PSRP5 – Large ribosomal subunit protein cL37, Arabidopsis thaliana

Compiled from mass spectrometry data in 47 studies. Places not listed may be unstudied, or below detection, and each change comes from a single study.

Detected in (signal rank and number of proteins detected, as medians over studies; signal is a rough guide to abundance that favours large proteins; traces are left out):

- seedling	no. 800 of 4100 (14 studies, middle half 660 to 1500)
- leaf	no. 800 of 2900 (10 studies, middle half 540 to 1100)
- whole plant	no. 1300 of 4600 (5 studies, 140 to 2000)
- shoot	no. 1300 of 4100 (4 studies, 930 to 1800)
- mature pollen	no. 1700 of 3700 (1 study)
- seed	no. 3200 of 7800 (1 study)

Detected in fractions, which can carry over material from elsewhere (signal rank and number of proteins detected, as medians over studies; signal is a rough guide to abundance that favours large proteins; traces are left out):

- leaf, endogenous peptides	no. 20 of 180 (1 study)
- leaf, thylakoid membranes	no. 240 of 1600 (2 studies, 180 to 300)
- chloroplasts	no. 420 of 3700 (1 study)
- leaf, membranes	no. 460 of 2600 (1 study)
- shoot, thylakoids	no. 600 of 2600 (1 study)
- inflorescence, nuclei-enriched extract	no. 750 of 3200 (1 study)
- seed, monosomes	no. 1300 of 6300 (1 study)

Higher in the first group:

- leaves of 5-week-old Arabidopsis thaliana Col-0 plants; 8 h high light vs normal light: 1.9× (n=4)
- seedlings of Arabidopsis thaliana Col-0; clpc1 mutant vs wild type: 1.5× (n=3)
- whole seedlings of Arabidopsis thaliana Col-0 grown 3 days in the dark; 24 h white light vs 0 h (etiolated): 2× (n=3)
- whole seedlings of Arabidopsis thaliana Col-0 grown 3 days in the dark; 72 h white light vs 0 h (etiolated): 3.4× (n=3)
- whole seedlings of Arabidopsis thaliana Col-0 grown 3 days in the dark; 96 h white light vs 0 h (etiolated): 3.3× (n=3)

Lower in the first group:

- rosette leaves of hydroponically grown Arabidopsis thaliana Col-0 plants; iron deficiency vs control: 1.9× (n=4)
- rosette leaves of hydroponically grown Arabidopsis thaliana Col-0 plants; simultaneous copper and iron deficiency vs control: 2.2× (n=4)
- leaves of 28-day-old Arabidopsis thaliana plants; pNHP2 line vs wild type: 1.6× (n=3)
- seeds of Arabidopsis thaliana accession Cvi-0 vs seeds of Arabidopsis thaliana accession Col-0; Cvi-0 vs Col-0, imbibed seeds, monosomal fraction: 9× (n=3)
- seedlings of Arabidopsis thaliana Col-0; gun1-101 clpc1 double mutant (20 days) vs wild type (11 days): 1.8× (n=3)
- 15-day-old Arabidopsis thaliana Col-0 seedlings grown on MS agar with 1% sucrose; cycloheximide (24 h) vs no cycloheximide (24 h), wild type: 1.6× (n=5)
- 15-day-old Arabidopsis thaliana Col-0 seedlings grown on MS agar with 1% sucrose; deg1 mutant vs wild type at 0 h: 1.7× (n=5)
- 6-day-old Arabidopsis thaliana Col-0 seedlings; lincomycin vs untreated, in Col-0: quantified only in Col-0 control (n=3)
- 6-day-old Arabidopsis thaliana gun1-102 mutant seedlings; lincomycin vs untreated, in gun1-102 mutant: quantified only in gun1 control (n=3)
- whole Arabidopsis thaliana plants; var1-1 mutant vs wild type, under cold stress at 12 °C: 3.7× (n=3)
- Arabidopsis thaliana Col-0 plants; nitrogen starvation vs control with nitrogen: 2.6× (n=4)
- Arabidopsis thaliana plants; nitrogen starvation vs control with nitrogen, in atg5 knockout: 4.4× (n=4)
- Arabidopsis thaliana plants; nitrogen starvation vs control with nitrogen, in atg7 knockout: 4.9× (n=4)
- Arabidopsis thaliana plants; nitrogen starvation vs control with nitrogen, in atg8 nine-gene mutant: 3.6× (n=4)

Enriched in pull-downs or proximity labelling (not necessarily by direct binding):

- anti-GFP pull-downs from nuclear extracts of induced inflorescences of Arabidopsis thaliana pSPL:SPL-GFP pAP1:AP1-GR ap1 cal plants at 9 days after induction vs nuclear extracts of induced inflorescences of Arabidopsis thaliana pSPL:SPL-GFP pAP1:AP1-GR ap1 cal plants at 9 days after induction; SPL-GFP anti-GFP pull-down vs input: 4.7× (n=4)
- anti-GFP pull-downs from leaves of adult Arabidopsis thaliana plants inoculated with Pseudomonas syringae pv. tomato DC3000 hrcC-; YFP-RH3 pull-down vs untransformed control, Pst DC3000 hrcC- inoculated: 3.3× (n=3)
- streptavidin pull-downs from 10-day-old Arabidopsis thaliana seedlings; SR45-TurboID vs TurboID-YFP control: 2.8× (n=3)
- streptavidin pull-downs from biotin-treated Arabidopsis thaliana seedlings expressing TurboID fusions; RSB-TurboID pull-down vs YFP-TurboID control: 3.9× (n=3)
- streptavidin pull-downs from 7-day-old Arabidopsis thaliana seedlings expressing TurboID-Venus-ROP6 vs streptavidin pull-downs from 7-day-old Arabidopsis thaliana seedlings expressing TurboID-YFP; TurboID-ROP6 pull-down vs TurboID-YFP alone, both IAA-treated: 2.5× (n=3)